Title: Urine metabolites of mice with a five-strain defined gut community versus germ-free mice

Germ-free male Swiss Webster mice were colonized for four weeks with five human gut strains: Bacteroides thetaiotaomicron, Edwardsiella tarda, Collinsella aerofaciens, Eubacterium rectale and Parabacteroides distasonis. C. sporogenes was left out of this community. Their urine was compared with that of germ-free mice from the same cohort, to find host-excreted molecules that depend on these microbes.

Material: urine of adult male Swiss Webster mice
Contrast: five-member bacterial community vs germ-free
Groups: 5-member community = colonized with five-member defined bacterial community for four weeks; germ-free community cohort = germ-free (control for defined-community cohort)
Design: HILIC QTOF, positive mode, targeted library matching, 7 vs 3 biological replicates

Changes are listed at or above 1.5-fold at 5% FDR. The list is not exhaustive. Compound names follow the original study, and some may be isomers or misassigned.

Of 56 compounds tested, 4 were higher and 6 lower in “5-member community” than in “germ-free community cohort”.

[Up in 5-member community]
5-Hydroxyindole: 160×; Methionine: 2.7×; Glutamine: 2.6×; N-Acetylputrescine: 1.8×.

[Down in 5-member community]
Thiamine: 2.9×; Raffinose: 2.3×; Arginine: 2.1×; Tricarballylic acid: 1.8×; Indole-3-acetaldehyde: 1.7×; Ophthalmic acid: 1.7×.

5-Hydroxyindole, which bacteria can form from 5-hydroxytryptophan, shows by far the largest rise. All other shifts are within about threefold.